== PLLP (Plasmolipin), Sus scrofa ==

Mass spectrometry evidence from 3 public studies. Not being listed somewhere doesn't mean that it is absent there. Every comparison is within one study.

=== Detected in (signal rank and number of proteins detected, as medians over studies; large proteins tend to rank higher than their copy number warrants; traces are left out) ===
  caudate nucleus | rank 1500 of 5100 (1 study)
  anterior pituitary cells | rank 4000 of 6400 (1 study)

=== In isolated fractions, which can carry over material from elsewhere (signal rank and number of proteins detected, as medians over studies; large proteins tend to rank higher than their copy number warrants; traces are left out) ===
  gastric parietal cells, tubulovesicles | rank 580 of 2400 (1 study)